Caap1, Caspase activity and apoptosis inhibitor 1, Rattus norvegicus

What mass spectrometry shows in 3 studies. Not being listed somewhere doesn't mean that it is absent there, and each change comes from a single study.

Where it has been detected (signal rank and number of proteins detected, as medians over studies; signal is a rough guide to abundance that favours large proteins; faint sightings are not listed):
  neurointermediate lobe of pituitary	rank 3700 of 7000 (1 study)
  bone marrow mesenchymal stromal cells	rank 4600 of 7300 (1 study)
  INS-1E cells	rank 6200 of 10000 (1 study)

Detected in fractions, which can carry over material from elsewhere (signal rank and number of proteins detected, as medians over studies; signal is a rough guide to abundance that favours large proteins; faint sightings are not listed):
  INS-1E cells, nucleus	rank 2200 of 9300 (1 study)

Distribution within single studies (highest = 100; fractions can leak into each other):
  fractions of INS-1E cells: nucleus 100, membranes 13, whole 12, cytoplasm 1

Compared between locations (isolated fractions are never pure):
  nucleus vs total lysate, in Rattus norvegicus INS-1E cells: 7.7x higher (n=3)